## betA-I (Choline dehydrogenase) in Pseudomonas putida

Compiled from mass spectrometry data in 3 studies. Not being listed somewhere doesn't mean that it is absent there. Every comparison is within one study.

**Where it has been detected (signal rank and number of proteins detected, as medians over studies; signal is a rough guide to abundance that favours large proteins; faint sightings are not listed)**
cultured cells — no. 1900 of 3200 (2 studies, 1700 to 2100)

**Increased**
rhamnolipid-producing Pseudomonas putida JAG1 (KT2440 derivative) cells grown in M9 mineral medium; acetate vs glucose as sole carbon source: 1.5x (n=5)

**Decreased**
Pseudomonas putida KT2440 cells; 0.5 uM PQQ vs DMSO, start-phase culture: 2.2x (n=4)
Pseudomonas putida KT2440 cells; 50 uM PQQ vs DMSO, start-phase culture: 2.3x (n=4)